## Mus musculus Chromatin assembly factor 1 subunit A (Chaf1a)

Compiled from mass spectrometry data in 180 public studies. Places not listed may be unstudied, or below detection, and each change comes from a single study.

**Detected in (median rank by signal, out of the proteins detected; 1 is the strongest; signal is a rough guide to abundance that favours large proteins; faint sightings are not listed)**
* MH22a cells	#670 of 6300 (1 study)
* Th17 cells	#800 of 6000 (1 study)
* small intestine	#1300 of 6900 (1 study)
* blood progenitor cells	#1600 of 8300 (1 study)
* lymph node T cells	#1500 of 7000 (1 study)
* pluripotent stem cells	#1500 of 7000 (1 study)
* somites	#1700 of 7500 (1 study)
* embryo head	#1700 of 7400 (1 study)
* posterior presomitic mesoderm	#1700 of 7400 (1 study)
* anterior presomitic mesoderm	#1700 of 7500 (1 study)
* MIN6 cells	#1900 of 8300 (1 study)
* activated splenocytes	#1500 of 5000 (1 study)
* ML-1 cells	#1800 of 7000 (1 study)
* B cells	#1900 of 7500 (1 study)
* E0771 cells	#1700 of 6000 (1 study)
* neuroblastoma tumor	#2000 of 8200 (2 studies, 1200 to 2900)
* bone marrow inflammatory monocytes	#1900 of 6700 (1 study)
* MEF cells	#1700 of 5100 (1 study)
* J774A.1 cells	#1900 of 5900 (1 study)
* head	#1900 of 5800 (1 study)
* B16-F10 cells	#2100 of 7400 (1 study)
* mIMCD-3 cells	#1800 of 5100 (2 studies, 1700 to 1900)
* kidney medullary cells	#1700 of 4200 (1 study)
* bone marrow pro/pre-B cells	#1700 of 4200 (1 study)
* Ba/F3 cells	#1900 of 4900 (3 studies, 1200 to 2000)
* Hoxb8 progenitor cells	#1800 of 4800 (1 study)
* LLC cells	#2000 of 5500 (1 study)
* CD8+ T cells	#2200 of 6700 (9 studies, middle half 2200 to 2600)
* BMA3.1A7 cells	#2000 of 5500 (1 study)
* Th2 cells	#2300 of 7200 (2 studies, 2100 to 2500)
* MutuDC cells	#2200 of 6400 (1 study)
* cytotoxic T cells	#2200 of 6600 (5 studies, 2000 to 2600)
* embryo	#2200 of 5700 (1 study)
* CLU177 cells	#1800 of 4100 (1 study)
* T cells	#2400 of 6800 (2 studies, 2100 to 2600)
* CD4+ T cells	#2400 of 6600 (4 studies, 2100 to 2800)
* neural stem cells	#1900 of 4000 (3 studies, 1800 to 2500)
* N9 microglia	#2400 of 6300 (1 study)
* AML cells	#2300 of 5600 (1 study)
* GT1-7 cells	#2000 of 4200 (1 study)
* neocortex	#2200 of 5100 (1 study)
* gastruloids	#2300 of 5000 (1 study)
* lineage-negative bone marrow cells	#2100 of 4000 (1 study)
* muscle stem cells	#2700 of 6900 (1 study)
* thymus	#2900 of 7800 (3 studies, 2100 to 3100)
* embryonic stem cells	#2400 of 5100 (22 studies, middle half 2000 to 2800)
* spermatogonia	#2600 of 5900 (2 studies, 1700 to 3400)
* preMegE bone marrow progenitors	#2200 of 4200 (1 study)
* γδT17 cells	#2700 of 6100 (1 study)
* bone marrow monocytes	#2200 of 4200 (1 study)
* preCFU-E bone marrow progenitors	#2300 of 4400 (1 study)
* Pfa1 cells	#2200 of 4100 (1 study)
* embryonic fibroblasts	#2800 of 6400 (18 studies, middle half 2300 to 3300)
* hepatoma cells	#3200 of 8600 (1 study)
* B16 cells	#2600 of 5600 (1 study)
* IMG microglial cells	#3100 of 7700 (2 studies, 2500 to 3700)
* NIH-3T3 cells	#2800 of 6200 (4 studies, 2100 to 3300)
* bone marrow-derived macrophages	#2900 of 6300 (3 studies, 1900 to 3800)
* Neuro-2a cells	#3100 of 7200 (2 studies, 2600 to 3600)
* NSC-34 cells	#2900 of 6300 (1 study)
* CGR8 cells	#2900 of 6000 (1 study)
* hematopoietic progenitor cells	#3100 of 6600 (1 study)
* BV-2 cells	#3000 of 6200 (3 studies, 2300 to 4000)
* pre-B cells	#2100 of 3100 (1 study)
* fibroblasts	#3100 of 6400 (2 studies, 1400 to 4800)
* immortalized bone marrow-derived macrophages	#2900 of 5600 (2 studies, 2800 to 3000)
* induced regulatory T cells	#2400 of 3800 (1 study)
* small cell lung cancer cells	#3000 of 5700 (1 study)
* KP-1 cells	#2500 of 3600 (1 study)
* T-cell blasts	#2700 of 4100 (1 study)
* RAW264.7 cells	#3000 of 5300 (3 studies, 2700 to 3200)
* pancreatic cancer cells	#3500 of 7100 (1 study)
* oocytes	#3000 of 4800 (2 studies, 2400 to 3600)
* blastocyst	#2900 of 4300 (2 studies, 2800 to 2900)
* primary myoblasts	#3400 of 6000 (1 study)
* C2C12 cells	#3900 of 7200 (1 study)
* Hepa 1-6 cells	#4100 of 7800 (1 study)
* cardiac outflow tract	#3700 of 6200 (1 study)
* mast cells	#3800 of 6600 (1 study)
* spermatocytes	#3900 of 7000 (1 study)
* immortalized macrophages	#3300 of 4900 (1 study)
* colon epithelial cells	#3700 of 6200 (2 studies, 2700 to 4800)
* femur	#3900 of 6200 (1 study)
* pancreatic cancer organoids	#3500 of 5100 (1 study)
* pancreatic epithelial cells	#3600 of 5400 (1 study)
* lung adenocarcinoma cells	#3700 of 5500 (1 study)
* forearm bone	#4000 of 6400 (1 study)
* spleen	#4600 of 8100 (3 studies, 2300 to 4800)
* pelvis	#4100 of 6100 (1 study)
* ovary	#4800 of 7900 (1 study)
* cortical astrocytes	#4500 of 6500 (1 study)
* round spermatids	#4700 of 7000 (1 study)
* testis	#5400 of 8900 (2 studies, 3400 to 7300)

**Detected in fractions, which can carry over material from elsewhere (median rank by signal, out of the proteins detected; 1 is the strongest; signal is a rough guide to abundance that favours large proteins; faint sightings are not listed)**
* embryonic fibroblasts, chromatin gradient fraction 4	#360 of 1900 (1 study)
* embryonic stem cells, nuclear extract	#730 of 3800 (1 study)
* embryonic stem cells, nucleus	#950 of 4900 (2 studies, 860 to 1000)
* embryonic stem cells, chromatin	#880 of 3900 (4 studies, 730 to 1100)

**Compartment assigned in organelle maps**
* nuclear chromatin	E14TG2a cells
* chromatin	E14TG2a cells

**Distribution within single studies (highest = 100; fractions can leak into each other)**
* fractions of neural stem cells: nucleus 100, whole 20, cytosol 13

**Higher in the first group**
* LPS + IL-4 stimulation vs naive, in primary B cells from mouse lymph nodes, activated in culture: quantified only in LPS + IL-4 (n=3)
* activated vs naive, in primary B cells from mouse lymph nodes: quantified only in Activated control (n=3)
* LPS and IL-4 (24 h) vs naive, in CD19+ B cells sorted from lymph nodes of adult C57BL/6 mice: quantified only in LPS + IL-4 (n=3)
* anti-CD40 (40 h) vs naive, in B cells purified from lymph nodes of adult C57BL/6 mice: quantified only in CD40 (n=3)
* anti-CD40 + IL-4 (40 h) vs naive, in B cells purified from lymph nodes of adult C57BL/6 mice: quantified only in CD40 + IL-4 (n=3)
* anti-IgM (40 h) vs naive, in B cells purified from lymph nodes of adult C57BL/6 mice: quantified only in IgM (n=3)
* anti-IgM + anti-CD40 (40 h) vs naive, in B cells purified from lymph nodes of adult C57BL/6 mice: quantified only in IgM + CD40 (n=3); this study has 2 more such comparisons
* blastocyst vs full-grown oocyte, in blastocysts from C57BL/6J female x PWK/PhJ male mice, cultured in vitro from 8-cell embryos vs full-grown oocytes of C57BL/6J female mice: 1.8× (n=2)
* T-cadherin siRNA vs control siRNA, in C2C12 mouse myotubes: 2.4× (n=4)
* CD3/CD28 stimulation for 48 h vs not stimulated, Foxk1 knockout, in CD8+ T cells from wild-type mice: quantified only in KO 48 h (n=4)
* CYLD-deficient vs wild-type, day 4 of reprogramming, in mouse embryonic fibroblasts and early iPSC colonies during reprogramming with Yamanaka factors: 1.5× (n=3)
* serum/LIF steady state vs 2iL ground state, in mouse E14Tg2a embryonic stem cells: 1.6× (n=3)
* epiblast-like stem cells (72 h) vs 2iL ground state, in mouse E14Tg2a embryonic stem cells: 1.7× (n=3)
* 2iL to serum/LIF for 3 days vs 2iL, in mouse E14Tg2a embryonic stem cells: 1.5× (n=3)
* 96 h vs 0 h, in mouse embryonic stem cell-derived gastruloids: 1.6× (n=3)
* 120 h vs 0 h, in mouse embryonic stem cell-derived gastruloids: 1.8× (n=3)
* Kras G12D induction (doxycycline 24 h) vs uninduced, in RNA-crosslinked protein interface fraction (OOPS) of mouse iKras pancreatic ductal adenocarcinoma cells: 1.9× (n=6)
* wild-type Citrobacter rodentium infection vs uninfected, in intestinal epithelial cells isolated from the colon of mice: 2× (n=2)
* anti-THSD7A IgG vs control IgG, in wild-type mice, in isolated glomeruli of mice: 2.6× (n=7)
* postnatal day 5 vs day 2, in oocytes isolated from mouse ovaries: 2.1× (n=6)

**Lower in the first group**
* Myc knockout vs control, in splenic follicular B cells from mice, sorted and activated in culture with anti-IgM and IL-4 for 24 h: 2.2× (n=3)
* rapamycin vs no rapamycin, both with anti-IgM + anti-CD40 + IL-4, in primary B cells from mouse lymph nodes, activated in culture: 4.6× (n=3)
* MYCi361 vs untreated, both activated, in primary B cells from mouse lymph nodes: 13× (n=3)
* TLR9 ligand added vs none, in wild-type B cells stimulated with anti-IgM and anti-CD40, in splenic CD23+ B cells from mice, purified and stimulated in vitro: 1.6× (n=4)
* TLR9 ligand added vs none, in Rock1 knockout B cells stimulated with anti-IgM and anti-CD40, in splenic CD23+ B cells from mice, purified and stimulated in vitro: 1.6× (n=4)
* quizartinib (24 h) vs untreated, in mouse Ba/F3 cells expressing FLT3-ITD with the insertion in the juxtamembrane domain: 1.7× (n=4)
* Compound 27 Elovl1 inhibitor (5 days) vs vehicle, in cytoplasmic fraction of bone marrow cells from INR leukemic mice co-cultured with bone marrow endothelial cells: 1.8× (n=3)
* Compound 27 Elovl1 inhibitor (7 days) vs vehicle, in membrane fraction of bone marrow cells from INR leukemic mice co-cultured with bone marrow endothelial cells: 3.1× (n=3)
* CD3/CD28 activation for 24 h vs non-stimulated, empty vector, in primary CD4+ T cells from mice transduced with an empty vector: 1.6× (n=4)
* Ctu1 knockout vs control, both with 50 nM rapamycin, in mouse EPP2 pancreatic cancer cells with doxycycline-induced Cas9: 1.9× (n=5)
* Elp3 knockout vs control, both with 50 nM rapamycin, in mouse EPP2 pancreatic cancer cells with doxycycline-induced Cas9: 2× (n=5)
* 50 nM rapamycin (40 h) vs DMSO in Ctu1 knockout cells, in mouse EPP2 pancreatic cancer cells with doxycycline-induced Cas9: 1.9× (n=5)
* 50 nM rapamycin (40 h) vs DMSO in Elp3 knockout cells, in mouse EPP2 pancreatic cancer cells with doxycycline-induced Cas9: 1.8× (n=5)
* 6-AN/Cys@ZIF-8 (24 h) vs untreated, in mouse Hepa1-6 hepatoma cells: 1.7× (n=4)
* day 4 neutrophils vs day 0 progenitors, control cells, in neutrophils differentiated from mouse Hoxb8 cells for 4 days vs mouse Hoxb8 cell-derived progenitors, before differentiation: 7.4× (n=3)
* Mycobacterium tuberculosis infection (MOI 5, 24 h) vs uninfected, in J774.2 mouse macrophage cells: 2.3× (n=3)
* 4 weeks vs 1 week of age, in kidney of C57BL/6J mice: quantified only in 1 week (n=10)
* Slc33a1 knockout with empty vector vs Slc33a1 cDNA add-back, in Slc33a1 knockout KPK mouse lung cancer cells: 1.3× (n=3)
* Neisseria OMVs (50 µg/mL, 24 h) vs PBS, in mouse macrophages in culture: 1.8× (n=3)
* LPS (100 ng/ml, 24 h) vs untrained, in macrophages differentiated in culture from mouse Hoxb8 progenitors with M-CSF: quantified only in untrained (n=4)
* poly(I:C) (10 µg/ml, 24 h) vs untrained, in macrophages differentiated in culture from mouse Hoxb8 progenitors with M-CSF: quantified only in untrained (n=4)
* IgE and IL-33 vs untreated, in cultured primary mouse mast cells: 1.6× (n=4)
* IgE, IL-4 and IL-33 vs untreated, in cultured primary mouse mast cells: 2× (n=4)
* E15.5 vs E14, in neocortex lysate of CD-1 mice: 2.2× (n=3)
* cycloheximide vs control, in mouse NIH/3T3 fibroblasts: 2.1× (n=4)
* postnatal day 15 vs day 10, in oocytes isolated from mouse ovaries: 1.6× (n=6)
* LPS vs untreated, in ROSA control knockout cells, in RAW264.7-Dox-Cas9 mouse macrophage cells with Cas9 induced by doxycycline: 1.7× (n=3)
* 4 weeks vs 1 week of age, in spleen of C57BL/6J mice: 2.1× (n=10)
* 8 weeks vs 4 weeks of age, in spleen of C57BL/6J mice: 2.1× (n=10)
* fluvastatin pre-treatment vs none, both LPS + IL-4 in normal medium, in splenic B cells from adult C57BL/6J mice: 1.6× (n=4)

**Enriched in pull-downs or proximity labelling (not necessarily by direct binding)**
* EdU pulse-chase (2 h) vs DMSO control with 2 h chase, in streptavidin pull-downs of EdU-labelled DNA-bound proteins from murine polyomavirus-infected C57 mouse embryonic fibroblasts: quantified only in Chase EdU (n=5)
* CBX1 reader-BASU pull-down vs nuclear BASU alone, in streptavidin pull-downs of nuclear lysates from mouse embryonic stem cells expressing BASU-tagged constructs: 2.2× (n=4)
* full-length ZFP57-TurboID pull-down vs TurboID alone, in streptavidin pull-downs of biotinylated proteins from nuclei of mouse embryonic stem cells: 4.4× (n=4)

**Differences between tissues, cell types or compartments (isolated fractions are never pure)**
* CD11b-high vs CD11b-low precursors, both from control mice, in Mus musculus bone marrow monocytes: 2.1× lower (n=4)
* nucleus vs whole cell input, in mouse neural stem cells: 5× higher (n=4)
* nucleus vs cytosol, in mouse neural stem cells: 7.3× higher (n=4)
* thymus vs spleen, in Mus musculus: quantified only in thymus (n=3)

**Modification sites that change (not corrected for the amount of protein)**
* S130 phosphorylation (Q9QWF0): quizartinib (1.5 h) vs untreated, in mouse Ba/F3 cells expressing FLT3-ITD with the insertion in the juxtamembrane domain: 9.5× lower (n=4)
* S187 phosphorylation (Q9QWF0): HBSS starvation (1 h) vs fed DMEM, in ULK1-re-expressing cells, in ULK1/ULK2 double knockout mouse embryonic fibroblasts: 2.2× higher (n=5)
* S293 phosphorylation (Q9QWF0): 5 min of epiblast-like cell induction vs untreated, in mouse embryonic stem cells (E14TG2a) differentiated towards epiblast-like cells: 10× higher (n=4)
* S293 phosphorylation (Q9QWF0): 1 h of epiblast-like cell induction vs untreated, in mouse embryonic stem cells (E14TG2a) differentiated towards epiblast-like cells: 9× higher (n=4)
* S310 phosphorylation (Q9QWF0): day 3 vs day 1 after plating, wild-type Erk1, in mouse NIH3T3 cell clones stably expressing human Erk1: 5× lower (n=3)
* S310 phosphorylation (Q9QWF0): day 3 vs day 1 after plating, Erk1 R84H, in mouse NIH3T3 cell clones stably expressing human Erk1: 2.1× lower (n=3)
* S51 phosphorylation (Q9QWF0): JAK2 V617F vs wild-type JAK2, both untreated, in mouse Ba/F3 pro-B cells expressing JAK2: 2.6× lower (n=4)
* T195 phosphorylation (Q9QWF0): etoposide (0.5 µM, 4 h) vs untreated, in mouse embryonic stem cells grown in SILAC medium: 2.3× lower (n=2)
* T297 phosphorylation (Q9QWF0): JAK2 V617F vs wild-type JAK2, both untreated, in mouse Ba/F3 pro-B cells expressing JAK2: 1.5× higher (n=4)
* T50 phosphorylation (Q9QWF0): day 3 vs day 1 after plating, Erk1 R84H, in mouse NIH3T3 cell clones stably expressing human Erk1: 2.8× lower (n=3)
* T50 phosphorylation (Q9QWF0): BVD-523 vs no inhibitor, Erk1 R84S, day 3, in mouse NIH3T3 cell clones stably expressing human Erk1: 2.6× lower (n=3)